**PROC Vitamin K-dependent protein C, Equus caballus**

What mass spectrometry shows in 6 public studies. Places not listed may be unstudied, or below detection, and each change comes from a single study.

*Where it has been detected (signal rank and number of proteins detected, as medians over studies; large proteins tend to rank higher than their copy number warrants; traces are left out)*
- synovial fluid: no. 140 of 670 (1 study)
- superficial digital flexor tendon: no. 1700 of 4600 (1 study)
- left atrium: no. 1400 of 3100 (3 studies, 900 to 2800)
- deep digital flexor tendon: no. 1700 of 3900 (1 study)
- common digital extensor tendon: no. 1800 of 3800 (1 study)
- right atrium: no. 2200 of 3900 (2 studies, 1500 to 2800)
- left ventricle: no. 1800 of 2700 (1 study)
- right ventricle: no. 3000 of 4600 (1 study)

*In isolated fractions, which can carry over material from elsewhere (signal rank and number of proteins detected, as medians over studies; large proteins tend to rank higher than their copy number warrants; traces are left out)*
- blood plasma, depleted of abundant proteins: no. 150 of 930 (1 study)